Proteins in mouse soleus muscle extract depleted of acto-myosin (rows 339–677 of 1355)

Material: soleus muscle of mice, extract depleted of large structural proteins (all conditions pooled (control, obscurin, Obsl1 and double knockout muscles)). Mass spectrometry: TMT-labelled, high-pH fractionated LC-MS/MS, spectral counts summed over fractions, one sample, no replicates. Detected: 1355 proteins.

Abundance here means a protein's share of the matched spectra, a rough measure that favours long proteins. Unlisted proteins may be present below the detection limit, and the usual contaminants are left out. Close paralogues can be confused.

Rank	Gene or accession	Protein name	Share (%)
339	gi|126723461	T-complex protein 1 subunit theta	0.058
340	gi|133778931	sarcoplasmic reticulum histidine-rich calcium-binding protein precursor	0.057
341	gi|261878543	C-1-tetrahydrofolate synthase, cytoplasmic	0.057
342	gi|186700620	methylcrotonoyl-CoA carboxylase subunit alpha, mitochondrial	0.057
343	gi|9506971	profilin-2	0.057
344	gi|183979966	basement membrane-specific heparan sulfate proteoglycan core protein precursor	0.057
345	gi|161377418	PGC-1 and ERR-induced regulator in muscle protein 1	0.056
346	gi|31982273	peroxisomal multifunctional enzyme type 2	0.056
347	gi|19705424	26S proteasome non-ATPase regulatory subunit 3	0.056
348	gi|116014342	basigin isoform 2 precursor	0.056
349	gi|247269929	carboxylesterase 1C precursor	0.056
350	gi|13385010	microsomal glutathione S-transferase 3	0.055
351	gi|117606270	nucleoside diphosphate kinase B	0.055
352	gi|6753762	epoxide hydrolase 1 isoform 1 precursor	0.055
353	gi|59958370	heat shock protein beta-6	0.055
354	gi|12963737	exportin-2	0.055
355	gi|10092608	glutathione S-transferase P 1	0.055
356	gi|13385968	tubulin polymerization-promoting protein family member 3	0.055
357	gi|23943828	bcl-2-like protein 13	0.054
358	gi|211065507	aspartate--tRNA ligase, cytoplasmic isoform 1	0.054
359	gi|411147387	tyrosine--tRNA ligase, cytoplasmic	0.054
360	gi|189409138	cullin-associated NEDD8-dissociated protein 1	0.054
361	gi|115511018	probable ubiquitin carboxyl-terminal hydrolase FAF-X	0.053
362	gi|110625954	NADH dehydrogenase [ubiquinone] flavoprotein 2, mitochondrial isoform 1 precursor	0.053
363	gi|157042798	acetyl-CoA carboxylase 2 precursor	0.053
364	gi|31981269	glutaredoxin-3	0.053
365	gi|153945788	phosphorylase b kinase regulatory subunit alpha, skeletal muscle isoform isoform 2	0.053
366	gi|29789199	importin-5	0.053
367	gi|365777424	serine/threonine-protein kinase OSR1	0.052
368	gi|87252711	adiponectin precursor	0.052
369	gi|113195678	lysosome-associated membrane glycoprotein 1 isoform 2 precursor	0.052
370	gi|568950272	importin-7 isoform X1	0.052
371	gi|1039789776	alanine--tRNA ligase, cytoplasmic isoform X1	0.051
372	gi|160333193	enoyl-CoA delta isomerase 2, mitochondrial isoform a	0.051
373	gi|110625975	pyruvate dehydrogenase kinase, isozyme 1 precursor	0.051
374	gi|165377271	dnaJ homolog subfamily B member 4	0.051
375	gi|282398108	dolichyl-diphosphooligosaccharide--protein glycosyltransferase subunit 1 precursor	0.049
376	gi|46049022	26S proteasome non-ATPase regulatory subunit 6	0.049
377	gi|31980744	ATP synthase subunit g, mitochondrial	0.049
378	gi|18034773	acetyl-coenzyme A synthetase 2-like, mitochondrial precursor	0.049
379	gi|112363072	actin-related protein 2/3 complex subunit 2	0.049
380	gi|158631246	NADH dehydrogenase [ubiquinone] 1 beta subcomplex subunit 11, mitochondrial	0.049
381	gi|6678682	galectin-1	0.048
382	gi|130488506	four and a half LIM domains protein 3	0.048
383	gi|6754090	glutathione S-transferase omega-1	0.048
384	gi|550822066	nucleosome assembly protein 1-like 4 isoform a	0.048
385	gi|241982716	myosin-11 isoform 1	0.048
386	gi|7949037	delta(3,5)-Delta(2,4)-dienoyl-CoA isomerase, mitochondrial precursor	0.048
387	gi|67906179	fermitin family homolog 2	0.048
388	gi|21450263	mitochondrial antiviral-signaling protein isoform 1	0.047
389	gi|27228985	NADH dehydrogenase [ubiquinone] 1 alpha subcomplex subunit 12	0.047
390	gi|9789997	LETM1 and EF-hand domain-containing protein 1, mitochondrial precursor	0.047
391	gi|357933645	prostaglandin reductase 2 isoform 1	0.047
392	gi|21312520	dihydropteridine reductase	0.047
393	gi|334724448	cdc42-interacting protein 4 isoform 1	0.046
394	gi|954794740	mitochondrial carrier homolog 2 isoform 1x	0.046
395	gi|225543183	von Willebrand factor A domain-containing protein 5A	0.046
396	gi|6754254	heat shock protein HSP 90-alpha	0.046
397	gi|27754065	inorganic pyrophosphatase	0.046
398	gi|21313476	GTP-binding protein SAR1b	0.046
399	gi|568954913	PDZ and LIM domain protein 3 isoform X1	0.045
400	gi|21704140	3-hydroxyisobutyrate dehydrogenase, mitochondrial precursor	0.045
401	gi|1039743077	calpastatin isoform X5	0.045
402	gi|161016820	aspartyl aminopeptidase isoform b	0.045
403	gi|73622267	methylcrotonoyl-CoA carboxylase beta chain, mitochondrial	0.045
404	gi|45504394	integrin beta-1 precursor	0.045
405	gi|7106389	proteasome subunit alpha type-7 isoform 1	0.045
406	gi|34538608	NADH dehydrogenase subunit 5 (mitochondrion)	0.045
407	gi|58037409	14 kDa phosphohistidine phosphatase	0.045
408	gi|1039738294	AP-2 complex subunit beta isoform X1	0.045
409	gi|568939395	caveolin-1 isoform X1	0.045
410	gi|262359885	eukaryotic translation initiation factor 5A-1	0.045
411	gi|31543976	14-3-3 protein gamma	0.044
412	gi|56699423	E3 ubiquitin-protein ligase NEDD4	0.044
413	gi|10181184	ATP synthase subunit f, mitochondrial	0.044
414	gi|6679299	prohibitin	0.044
415	gi|34328485	delta-aminolevulinic acid dehydratase	0.044
416	gi|1039792183	FYVE and coiled-coil domain-containing protein 1 isoform X1	0.044
417	gi|162417975	isocitrate dehydrogenase	0.044
418	gi|94400773	NAD(P)H dehydrogenase [quinone] 1	0.044
419	gi|28173550	septin-7 isoform 1	0.044
420	gi|1039767438	polyadenylate-binding protein 4 isoform X4	0.044
421	gi|1039774235	dynactin subunit 1 isoform X4	0.043
422	gi|568986586	calcium/calmodulin-dependent protein kinase type II subunit gamma isoform X1	0.043
423	gi|6755560	band 3 anion transport protein	0.043
424	gi|188497724	hepatoma-derived growth factor	0.043
425	gi|199559777	serine/threonine-protein phosphatase 5	0.043
426	gi|237820660	E3 ubiquitin-protein ligase UBR4	0.043
427	gi|157041260	band 4.1-like protein 2	0.042
428	gi|6678437	translationally-controlled tumor protein	0.042
429	gi|1039777660	ryanodine receptor 1 isoform X6	0.042
430	gi|157951598	calpain-2 catalytic subunit	0.042
431	gi|76881807	alpha-1-antitrypsin 1-2 precursor	0.042
432	gi|256818746	tryptophan--tRNA ligase, cytoplasmic isoform 2	0.042
433	gi|22550094	cAMP-dependent protein kinase type II-alpha regulatory subunit	0.042
434	gi|755562948	sorbin and SH3 domain-containing protein 1 isoform X19	0.042
435	gi|18700004	3-ketoacyl-CoA thiolase A, peroxisomal precursor	0.042
436	gi|157277969	heterogeneous nuclear ribonucleoprotein A3 isoform c	0.042
437	gi|14149756	eukaryotic translation initiation factor 2 subunit 2	0.042
438	gi|568972037	microtubule-associated protein tau isoform X5	0.04
439	gi|568966303	myosin-binding protein C, slow-type isoform X2	0.04
440	gi|224922803	glycerol-3-phosphate dehydrogenase, mitochondrial precursor	0.04
441	gi|256220113	citrate lyase subunit beta-like protein, mitochondrial precursor	0.04
442	gi|33859809	fibrinogen beta chain preproprotein	0.04
443	gi|163644252	protein kinase C and casein kinase II substrate protein 3	0.04
444	gi|31982223	laminin subunit beta-2 precursor	0.04
445	gi|88014720	importin subunit beta-1	0.04
446	gi|77404392	staphylococcal nuclease domain-containing protein 1	0.04
447	gi|6680309	10 kDa heat shock protein, mitochondrial	0.04
448	gi|34740335	tubulin alpha-1B chain	0.039
449	gi|9789937	dnaJ homolog subfamily A member 2	0.039
450	gi|145966915	filamin-B isoform b	0.039
451	gi|31560313	ubiquitin carboxyl-terminal hydrolase 14 isoform 1	0.039
452	gi|100817933	acyl-CoA dehydrogenase family member 9, mitochondrial	0.039
453	gi|262263372	adenosylhomocysteinase	0.039
454	gi|110347487	cytoplasmic aconitate hydratase	0.038
455	gi|6677995	monocarboxylate transporter 1	0.038
456	gi|21312570	protein ERGIC-53 precursor	0.038
457	gi|256220343	dehydrogenase/reductase SDR family member 4 isoform 1	0.038
458	gi|1039736073	cAMP-dependent protein kinase type I-alpha regulatory subunit isoform X2	0.038
459	gi|10946574	creatine kinase B-type	0.038
460	gi|568993558	transmembrane protein 65 isoform X1	0.038
461	gi|168823441	calcium uniporter protein, mitochondrial precursor	0.038
462	gi|113205059	nuclease-sensitive element-binding protein 1	0.038
463	gi|6753324	T-complex protein 1 subunit zeta	0.038
464	gi|6671509	actin, cytoplasmic 1	0.037
465	gi|197313683	protein CDV3 isoform c	0.037
466	gi|58037267	protein disulfide-isomerase A6 precursor	0.037
467	gi|160707921	annexin A11	0.037
468	gi|21313162	ras-related protein Rab-1B	0.037
469	gi|568960713	annexin A2 isoform X1	0.037
470	gi|6753320	T-complex protein 1 subunit gamma	0.037
471	gi|110224442	thioredoxin reductase 1, cytoplasmic isoform 2	0.037
472	gi|568955460	long-chain fatty acid transport protein 1 isoform X1	0.037
473	gi|167234372	eukaryotic translation initiation factor 4B	0.037
474	gi|21489969	ubiquitin carboxyl-terminal hydrolase 15 isoform 1	0.036
475	gi|226437625	myopalladin	0.036
476	gi|312836847	ubiquitin carboxyl-terminal hydrolase 47 isoform 1	0.036
477	gi|7305061	peptidyl-prolyl cis-trans isomerase FKBP3	0.036
478	gi|459352741	insulin-degrading enzyme	0.036
479	gi|22094989	mitochondrial import inner membrane translocase subunit TIM50 precursor	0.036
480	gi|568950016	stromal interaction molecule 1 isoform X1	0.036
481	gi|18859597	NADH dehydrogenase [ubiquinone] 1 subunit C2	0.036
482	gi|568918683	secernin-3 isoform X1	0.036
483	gi|34538607	NADH dehydrogenase subunit 4 (mitochondrion)	0.036
484	gi|6681183	protein diaphanous homolog 1 isoform 2	0.036
485	gi|259490450	phospholemman isoform a precursor	0.035
486	gi|7305599	transthyretin precursor	0.035
487	gi|7710086	ras-related protein Rab-10	0.035
488	gi|13385312	perilipin-3	0.035
489	gi|163310736	talin-2	0.035
490	gi|226958643	pyruvate dehydrogenase kinase, isoenzyme 2	0.035
491	gi|1039772373	multifunctional protein ADE2 isoform X2	0.035
492	gi|29789148	NADH dehydrogenase [ubiquinone] 1 beta subcomplex subunit 9	0.035
493	gi|13385260	acyl-coenzyme A thioesterase 13	0.035
494	gi|10048460	basal cell adhesion molecule precursor	0.035
495	gi|7710014	cullin-3 isoform 1	0.035
496	gi|257796239	heat shock protein beta-2 isoform 1	0.035
497	gi|30520239	neutral cholesterol ester hydrolase 1	0.035
498	gi|110625886	serine/threonine-protein phosphatase 2A 55 kDa regulatory subunit B alpha isoform isoform 1	0.035
499	gi|183396774	2-oxoisovalerate dehydrogenase subunit alpha, mitochondrial	0.035
500	gi|160707925	annexin A3	0.034
501	gi|1039788455	target of Myb protein 1 isoform X1	0.034
502	gi|8394027	serine/threonine-protein phosphatase 2A 65 kDa regulatory subunit A alpha isoform	0.034
503	gi|24418919	glycogen phosphorylase, brain form	0.034
504	gi|262118273	arginine--tRNA ligase, cytoplasmic	0.034
505	gi|33413404	alanine aminotransferase 1	0.034
506	gi|6671672	F-actin-capping protein subunit alpha-2	0.034
507	gi|568988099	dual specificity phosphatase DUPD1 isoform X1	0.034
508	gi|228008337	26S protease regulatory subunit 6A	0.034
509	gi|7242197	proteasome subunit beta type-1 precursor	0.034
510	gi|140972309	NADH dehydrogenase [ubiquinone] flavoprotein 3, mitochondrial isoform 1	0.034
511	gi|19923070	very-long-chain enoyl-CoA reductase isoform 1	0.033
512	gi|29789343	eukaryotic translation initiation factor 3 subunit B	0.033
513	gi|163644275	myosin light chain kinase 2, skeletal/cardiac muscle	0.033
514	gi|14149750	PRA1 family protein 3	0.033
515	gi|226437665	NADH dehydrogenase [ubiquinone] 1 alpha subcomplex subunit 11	0.033
516	gi|21450625	eukaryotic initiation factor 4A-I isoform 1	0.033
517	gi|6753550	acyl-coenzyme A thioesterase 1	0.033
518	gi|6755054	phosphorylase b kinase gamma catalytic chain, skeletal muscle/heart isoform	0.033
519	gi|225543548	muscle-related coiled-coil protein	0.033
520	gi|6755997	wolframin	0.033
521	gi|32441290	protein lunapark isoform a	0.033
522	gi|227499238	hydroxyacylglutathione hydrolase, mitochondrial isoform 1 precursor	0.033
523	gi|1039778011	ubiquitin-protein ligase E3A isoform X1	0.033
524	gi|116734870	leukotriene A-4 hydrolase isoform 1	0.033
525	gi|303324586	nuclear protein localization protein 4 homolog isoform A	0.031
526	gi|160707896	serine-threonine kinase receptor-associated protein	0.031
527	gi|33859650	extended synaptotagmin-1	0.031
528	gi|33859604	26S protease regulatory subunit 7	0.031
529	gi|161016824	cysteine desulfurase, mitochondrial	0.031
530	gi|244793488	mitofusin-1	0.031
531	gi|7110703	26S protease regulatory subunit 8	0.031
532	gi|298676450	ATP-dependent (S)-NAD(P)H-hydrate dehydratase isoform 1	0.031
533	gi|1039739964	proteasome subunit alpha type-3 isoform X1	0.031
534	gi|124248577	26S protease regulatory subunit 6B	0.031
535	gi|6754724	26S proteasome non-ATPase regulatory subunit 7	0.031
536	gi|114145505	heat shock protein 105 kDa	0.031
537	gi|27754144	NADH dehydrogenase [ubiquinone] 1 beta subcomplex subunit 5, mitochondrial precursor	0.031
538	gi|13385054	NADH dehydrogenase [ubiquinone] 1 beta subcomplex subunit 3	0.03
539	gi|568997281	trifunctional purine biosynthetic protein adenosine-3 isoform X1	0.03
540	gi|568992628	mitogen-activated protein kinase 12 isoform X1	0.03
541	gi|21312524	NADH-cytochrome b5 reductase 1	0.03
542	gi|7305363	platelet-activating factor acetylhydrolase IB subunit alpha	0.03
543	gi|33859560	rab GDP dissociation inhibitor alpha	0.03
544	gi|1039745652	kinectin isoform X7	0.03
545	gi|1039791051	lysine--tRNA ligase isoform X1	0.03
546	gi|568959019	glucosidase 2 subunit beta isoform X1	0.03
547	gi|1039753689	vesicle-associated membrane protein-associated protein A isoform X1	0.03
548	gi|1039755604	ferrochelatase, mitochondrial isoform X1	0.03
549	gi|6680710	aquaporin-1	0.03
550	gi|31543349	vesicle-fusing ATPase	0.029
551	gi|124244040	eukaryotic translation initiation factor 3 subunit J	0.029
552	gi|160333722	alpha-1-syntrophin	0.029
553	gi|33859654	dual specificity mitogen-activated protein kinase kinase 6	0.029
554	gi|33859751	ras-related protein Rab-21	0.029
555	gi|568969771	calcium/calmodulin-dependent protein kinase type II subunit beta isoform X2	0.029
556	gi|1039763924	serine/threonine-protein phosphatase 2B catalytic subunit alpha isoform isoform X1	0.029
557	gi|21311891	transmembrane protein 43	0.029
558	gi|28077015	5-phosphohydroxy-L-lysine phospho-lyase	0.029
559	gi|126723336	prohibitin-2	0.029
560	gi|31712014	carboxymethylenebutenolidase homolog	0.029
561	gi|6753484	collagen alpha-1(VI) chain precursor	0.029
562	gi|171906578	UV excision repair protein RAD23 homolog B	0.029
563	gi|22203755	eukaryotic translation initiation factor 3 subunit C	0.029
564	gi|27370240	leucyl-cystinyl aminopeptidase	0.029
565	gi|163954941	fragile X mental retardation syndrome-related protein 1 isoform 1	0.029
566	gi|19745150	NADH-cytochrome b5 reductase 3	0.029
567	gi|568910480	dimethylaniline monooxygenase	0.029
568	gi|31542143	transforming protein RhoA precursor	0.029
569	gi|253795453	ribosyldihydronicotinamide dehydrogenase [quinone] isoform 1	0.029
570	gi|170172520	lipoamide acyltransferase component of branched-chain alpha-keto acid dehydrogenase complex, mitochondrial	0.029
571	gi|254039658	sarcoplasmic/endoplasmic reticulum calcium ATPase 3 isoform a	0.029
572	gi|90903233	phospholipid hydroperoxide glutathione peroxidase, nuclear isoform 1	0.029
573	gi|326807033	junctional sarcoplasmic reticulum protein 1	0.029
574	gi|12963555	omega-amidase NIT2	0.029
575	gi|1039759159	inosine triphosphate pyrophosphatase isoform X1	0.029
576	gi|224994260	40S ribosomal protein SA	0.029
577	gi|6755114	peroxiredoxin-5, mitochondrial precursor	0.029
578	gi|6755372	40S ribosomal protein S3	0.029
579	gi|6679803	peptidyl-prolyl cis-trans isomerase FKBP1A isoform 1	0.028
580	gi|269784762	carbonyl reductase family member 4	0.028
581	gi|569008633	ATP-dependent RNA helicase DDX3X isoform X1	0.028
582	gi|1039753237	valine--tRNA ligase isoform X1	0.028
583	gi|1039763713	ceruloplasmin isoform X2	0.028
584	gi|283135186	ubiquinone biosynthesis monooxygenase COQ6, mitochondrial precursor	0.028
585	gi|1039747047	sarcolemmal membrane-associated protein isoform X1	0.028
586	gi|27753995	ATP-binding cassette sub-family B member 8, mitochondrial precursor	0.028
587	gi|27754130	prostamide/prostaglandin F synthase	0.028
588	gi|238814391	T-complex protein 1 subunit eta	0.028
589	gi|6678329	protein-glutamine gamma-glutamyltransferase 2	0.028
590	gi|27502349	mitochondrial-processing peptidase subunit alpha precursor	0.028
591	gi|6753060	annexin A5	0.028
592	gi|6671571	ADP-ribosylation factor 2	0.028
593	gi|6681079	cathepsin B preproprotein	0.028
594	gi|158508568	tyrosine-protein phosphatase non-receptor type 11 isoform b	0.028
595	gi|23956082	60S ribosomal protein L5	0.028
596	gi|268838020	methylthioribose-1-phosphate isomerase	0.028
597	gi|170932536	ATP-dependent RNA helicase DDX19A	0.028
598	gi|568938051	NADPH--cytochrome P450 reductase isoform X1	0.028
599	gi|1039759154	integrin alpha-6 isoform X3	0.028
600	gi|568994668	kininogen-1 isoform X2	0.028
601	gi|41054806	guanine nucleotide-binding protein G(i) subunit alpha-2	0.028
602	gi|258645102	mitogen-activated protein kinase kinase kinase MLT isoform 3	0.028
603	gi|651164671	neutral alpha-glucosidase AB isoform 2 precursor	0.028
604	gi|33469980	pentatricopeptide repeat domain-containing protein 3, mitochondrial precursor	0.027
605	gi|6679641	emerin	0.027
606	gi|13626040	A-kinase anchor protein 12	0.027
607	gi|226530884	protein-L-isoaspartate(D-aspartate) O-methyltransferase	0.027
608	gi|40254507	glycerol-3-phosphate phosphatase	0.027
609	gi|148747410	coatomer subunit delta	0.027
610	gi|148747198	cysteine--tRNA ligase, cytoplasmic isoform 1	0.027
611	gi|11230802	alpha-actinin-4	0.027
612	gi|31980842	ethanolamine-phosphate cytidylyltransferase	0.027
613	gi|13591862	protein SET isoform 1	0.027
614	gi|126032329	elongation factor 1-alpha 1	0.027
615	gi|34538598	NADH dehydrogenase subunit 1 (mitochondrion)	0.027
616	gi|264681528	protein unc-45 homolog B	0.027
617	gi|568921780	eukaryotic translation initiation factor 4E isoform X1	0.027
618	gi|6679583	ras-related protein Rab-11B	0.026
619	gi|568930495	F-actin-capping protein subunit beta isoform X1	0.026
620	gi|568968079	methionine aminopeptidase 2 isoform X1	0.026
621	gi|21450325	flavin reductase (NADPH) isoform 1	0.026
622	gi|1039737842	heterogeneous nuclear ribonucleoprotein H isoform X5	0.026
623	gi|157951706	hypoxia up-regulated protein 1 precursor	0.026
624	gi|568935150	ecto-ADP-ribosyltransferase 3 isoform X1	0.026
625	gi|357197158	protein arginine N-methyltransferase 1 isoform 2	0.026
626	gi|27229219	acylphosphatase-2	0.026
627	gi|13386092	density-regulated protein	0.026
628	gi|6755198	proteasome subunit alpha type-6 isoform 1	0.026
629	gi|21704066	ras-related protein Rap-1A precursor	0.026
630	gi|251823891	histidine--tRNA ligase, cytoplasmic	0.026
631	gi|6680596	importin subunit alpha-4	0.026
632	gi|161484668	serine/threonine-protein phosphatase PP1-beta catalytic subunit	0.025
633	gi|568978634	alpha-actinin-1 isoform X4	0.025
634	gi|27229101	redox-regulatory protein FAM213A	0.025
635	gi|170763467	mitochondrial import inner membrane translocase subunit TIM44	0.025
636	gi|31981100	40S ribosomal protein S14	0.025
637	gi|118403322	isobutyryl-CoA dehydrogenase, mitochondrial precursor	0.025
638	gi|244789999	3-mercaptopyruvate sulfurtransferase	0.025
639	gi|84043961	eukaryotic translation initiation factor 5B	0.025
640	gi|160333304	apolipoprotein A-I preproprotein	0.025
641	gi|19527306	adenosine kinase isoform 1	0.025
642	gi|160298213	glutathione reductase, mitochondrial precursor	0.025
643	gi|33859640	transaldolase	0.025
644	gi|568960715	collagen alpha-1(XII) chain isoform X1	0.025
645	gi|1039750420	myosin light chain kinase, smooth muscle isoform X2	0.025
646	gi|225579045	NADP-dependent malic enzyme, mitochondrial	0.025
647	gi|148747526	ras-related protein Rab-7a	0.025
648	gi|6753912	ferritin heavy chain	0.025
649	gi|124486959	myosin-13	0.025
650	gi|15426055	coatomer subunit beta	0.025
651	gi|119372300	atlastin-2 isoform 1	0.025
652	gi|1039758946	cytoplasmic dynein 1 intermediate chain 2 isoform X1	0.025
653	gi|160707911	ankyrin-1 isoform 2	0.025
654	gi|407262920	high mobility group protein B1	0.025
655	gi|755520127	echinoderm microtubule-associated protein-like 2 isoform X1	0.024
656	gi|6678369	troponin C, slow skeletal and cardiac muscles	0.024
657	gi|568973925	delta-sarcoglycan isoform X1	0.024
658	gi|1039742895	LOW QUALITY PROTEIN: protein AHNAK2	0.024
659	gi|157277948	radixin isoform a	0.024
660	gi|46559434	transcription elongation factor A protein-like 5	0.024
661	gi|6677813	40S ribosomal protein S8	0.024
662	gi|238231384	proteasome subunit beta type-6 precursor	0.024
663	gi|21539599	cytochrome b-c1 complex subunit 6, mitochondrial	0.024
664	gi|160333789	sepiapterin reductase	0.024
665	gi|6755204	proteasome subunit beta type-5	0.024
666	gi|225690549	ribosome-releasing factor 2, mitochondrial isoform 1	0.024
667	gi|17975500	GMP reductase 1	0.024
668	gi|22203753	inorganic pyrophosphatase 2, mitochondrial isoform 1 precursor	0.024
669	gi|568936990	60S ribosomal protein L6 isoform X1	0.024
670	gi|112807186	eIF-2-alpha kinase activator GCN1	0.024
671	gi|1039732207	laminin subunit alpha-2 isoform X3	0.024
672	gi|170650599	elongation factor G, mitochondrial	0.024
673	gi|19527028	vigilin	0.024
674	gi|114431250	phospholipase A-2-activating protein	0.024
675	gi|33563282	proteasome subunit alpha type-1	0.024
676	gi|27229278	1-acyl-sn-glycerol-3-phosphate acyltransferase gamma	0.024
677	gi|530537251	26S proteasome non-ATPase regulatory subunit 4 isoform 1	0.024